Aliphatic sulfonates import ATP-binding protein SsuB (ssuB) in Zymomonas mobilis

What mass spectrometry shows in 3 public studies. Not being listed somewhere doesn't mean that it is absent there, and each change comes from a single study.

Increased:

  minimal vs rich medium, anaerobic, growth phase [Zymomonas mobilis ZM4 cells grown in minimal medium with glucose vs Zymomonas mobilis ZM4 cells grown in rich medium with glucose]: quantified only in MMG anaerobic growth (n=3)
  minimal vs rich medium, anaerobic, stationary phase [Zymomonas mobilis ZM4 cells grown in minimal medium with glucose vs Zymomonas mobilis ZM4 cells grown in rich medium with glucose]: quantified only in MMG anaerobic stationary (n=3)
  ammonium-limited shift to N2 fixation (1 h) vs ammonium-replete control at 1 h [anaerobic minimal-medium cultures of Zymomonas mobilis ZM4 grown on glucose]: 1.6× (n=2)

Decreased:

  6 h vs first sample during ammonium-limited shift to N2 fixation [anaerobic minimal-medium cultures of Zymomonas mobilis ZM4 grown on glucose]: 2× (n=3)
  0.3 M ethanol vs untreated minimal medium [Zymomonas mobilis ZM4 cultures grown anaerobically]: 1.6× (n=3)
  0.1 M isobutanol vs untreated minimal medium [Zymomonas mobilis ZM4 cultures grown anaerobically]: 2.2× (n=4)